Mus musculus Snrk, SNF-related serine/threonine-protein kinase

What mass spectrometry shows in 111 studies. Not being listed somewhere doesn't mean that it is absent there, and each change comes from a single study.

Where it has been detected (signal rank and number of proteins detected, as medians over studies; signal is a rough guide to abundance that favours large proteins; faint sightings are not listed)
- liver endothelial cells	no. 1500 of 4100 (1 study)
- primary neurons	no. 2800 of 9200 (1 study)
- glomerular endothelial cells	no. 1900 of 4000 (1 study)
- glomeruli	no. 3000 of 9700 (1 study)
- cortical neurons	no. 2800 of 8600 (1 study)
- thalamus	no. 2900 of 8800 (1 study)
- bEnd.3 cells	no. 2400 of 5300 (2 studies, 1900 to 2800)
- olfactory bulb	no. 2400 of 5200 (2 studies, 2000 to 2700)
- calvaria	no. 2300 of 4600 (1 study)
- midbrain	no. 2500 of 5100 (1 study)
- liver sinusoidal endothelial cells	no. 2800 of 6500 (1 study)
- striatum	no. 2900 of 6500 (5 studies, 2300 to 3500)
- cerebral cortex	no. 3000 of 6500 (10 studies, middle half 2900 to 3400)
- cerebellum	no. 2900 of 6000 (7 studies, 2000 to 3300)
- bone marrow	no. 3000 of 6200 (1 study)
- frontal cortex	no. 2900 of 5400 (2 studies, 2600 to 3200)
- liver	no. 3500 of 7900 (7 studies, 2800 to 5500)
- forearm bone	no. 3200 of 6400 (1 study)
- hippocampus	no. 3000 of 5200 (19 studies, middle half 2700 to 3600)
- brain	no. 3300 of 6000 (24 studies, middle half 2600 to 3700)
- kidney glomerulus	no. 4000 of 8800 (1 study)
- heart	no. 3000 of 4900 (1 study)
- prefrontal cortex	no. 3300 of 5700 (2 studies, 2600 to 4000)
- adipose tissue	no. 3500 of 6500 (1 study)
- forebrain	no. 3800 of 7600 (1 study)
- kidney	no. 4000 of 7900 (3 studies, 3400 to 5300)
- brown adipose tissue	no. 4100 of 7900 (1 study)
- nucleus accumbens	no. 3400 of 5400 (1 study)
- brain endothelial cells	no. 4000 of 7200 (1 study)
- stomach	no. 4000 of 7100 (1 study)
- gonadal adipose tissue	no. 3800 of 6400 (1 study)
- retina	no. 3900 of 6700 (2 studies, 3800 to 4100)
- lung	no. 4000 of 7000 (5 studies, 590 to 5500)
- hippocampal neurons	no. 4200 of 7300 (2 studies, 3500 to 4800)
- pelvis	no. 3900 of 6100 (1 study)
- epididymal white adipose tissue	no. 3700 of 5500 (2 studies, 3300 to 4100)
- large intestine	no. 4300 of 7300 (1 study)
- spleen	no. 4200 of 6600 (3 studies, 4100 to 5700)
- hypothalamus	no. 4400 of 7100 (3 studies, 4400 to 4500)
- glomerulus	no. 4300 of 6300 (1 study)
- subcutaneous adipose tissue	no. 5500 of 8700 (1 study)
- visceral adipose tissue	no. 5600 of 8700 (1 study)
- MIN6 cells	no. 5700 of 8300 (1 study)

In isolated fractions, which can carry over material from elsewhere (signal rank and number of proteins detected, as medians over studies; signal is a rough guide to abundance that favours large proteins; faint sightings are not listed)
- cerebral cortex, synaptoneurosomes	no. 2300 of 8600 (1 study)
- brain microvessels, microvascular fragments	no. 2500 of 9100 (1 study)

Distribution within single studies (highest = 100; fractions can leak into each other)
- glomerular endothelial cells 100, mesangial cells 42
- brain 100, liver 68, kidney 52
- brain 100, bone marrow 71, spleen 52, liver 49, down to subcutaneous white adipose tissue 34

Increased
- splenic follicular B cells from mice, sorted and activated in culture with anti-IgM and IL-4 for 24 h; Myc knockout vs control: 1.7x (n=3)
- kidney of C57BL/6J mice; 4 weeks vs 1 week of age: 3.6x (n=10)
- left ventricle of adult mice; high-fat diet, L-NAME and chronic hypoxia vs standard chow diet: 2x (n=5)

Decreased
- primary B cells from mouse lymph nodes; activated vs naive: 2.2x (n=3)
- CD19+ B cells sorted from lymph nodes of adult C57BL/6 mice; LPS and IL-4 (24 h) vs naive: 2.8x (n=3)
- B cells purified from lymph nodes of adult C57BL/6 mice; anti-IgM (40 h) vs naive: 2.5x (n=3)
- B cells purified from lymph nodes of adult C57BL/6 mice; anti-IgM + anti-CD40 (40 h) vs naive: 3.1x (n=3)
- CD8+ T cells from wild-type mice; CD3/CD28 stimulation for 48 h vs not stimulated, Foxk1 knockout: 1.8x (n=4)
- EpCAM+ colonic epithelial cells sorted from distal colon of C57BL/6 mice; wild-type C. rodentium-attached cells (6 dpi) vs uninfected: 1.7x (n=3)
- EpCAM+ colonic epithelial cells sorted from distal colon of C57BL/6 mice; CRM12 C. rodentium-attached cells (6 dpi) vs uninfected: 1.4x (n=3)

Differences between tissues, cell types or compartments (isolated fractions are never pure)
- Mus musculus; kidney vs brain: 2x lower (n=2)
- Mus musculus; liver vs brain: 1.5x lower (n=2)
- Mus musculus; mesangial cells vs endothelial cells: 2.4x lower (n=5)
- mouse neural stem cells; nucleus vs cytosol: 2x higher (n=4)
- Mus musculus; podocytes vs endothelial cells: quantified only in endothelial (n=5)

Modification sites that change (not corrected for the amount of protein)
- S351 phosphorylation (Q8VDU5): mouse 3T3-L1 adipocytes differentiated in culture; TNF vs untreated, both unstimulated: 1.7x lower (n=4)
- S351 phosphorylation (Q8VDU5): mouse Ba/F3 pro-B cells expressing JAK2 V617F; Ybx1 shRNA knockdown vs non-targeting shRNA: 1.7x lower (n=4)
- S351 phosphorylation (Q8VDU5): cultured hippocampal neurons from mouse embryos (DIV21); high KCl (56 mM, 5 min) vs low KCl (5.6 mM, 5 min): 1.4x lower (n=4)
- S362 phosphorylation (Q8VDU5): cortex of 4-6 week-old mice; TrkC D240A;D242A knock-in vs wild type: 1.5x lower (n=4)
- S362 phosphorylation (Q8VDU5): ULK1/ULK2 double knockout mouse embryonic fibroblasts; HBSS starvation (1 h) vs fed DMEM, in ULK1-re-expressing cells: 1.6x lower (n=5)
- S518 phosphorylation (Q8VDU5): mouse Ba/F3 pro-B cells expressing JAK2; JAK2 V617F vs wild-type JAK2, both untreated: quantified only in WT untreated (n=4)
- S518 phosphorylation (Q8VDU5): cultured hippocampal neurons from mouse embryos (DIV21); high KCl (56 mM, 5 min) vs low KCl (5.6 mM, 5 min): 1.5x lower (n=4)
- S569 phosphorylation (Q8VDU5): mouse 3T3-L1 adipocytes differentiated in culture; dexamethasone vs untreated, both insulin-stimulated: 1.6x higher (n=4)
- S569 phosphorylation (Q8VDU5): mouse 3T3-L1 adipocytes differentiated in culture; dexamethasone vs untreated, both unstimulated: 2.4x higher (n=4)
- S569 phosphorylation (Q8VDU5): mouse Ba/F3 pro-B cells expressing JAK2 V617F; Ybx1 shRNA knockdown vs non-targeting shRNA: 2.1x lower (n=4)
- S569 phosphorylation (Q8VDU5): quiescent primary lung fibroblasts from mice, grown to confluence in culture; 450 mOsm/l medium vs 350 mOsm/l control, both at 37 °C: 1.9x higher (n=2)
- S569 phosphorylation (Q8VDU5): quiescent primary lung fibroblasts from mice, grown to confluence in culture; 32 °C vs 37 °C, both in 350 mOsm/l medium: 1.7x higher (n=2)
- T521 phosphorylation (Q8VDU5): mouse 3T3-L1 adipocytes differentiated in culture; dexamethasone vs untreated, both insulin-stimulated: 2.1x higher (n=4)
- T521 phosphorylation (Q8VDU5): mouse 3T3-L1 adipocytes differentiated in culture; dexamethasone vs untreated, both unstimulated: 2.1x higher (n=4)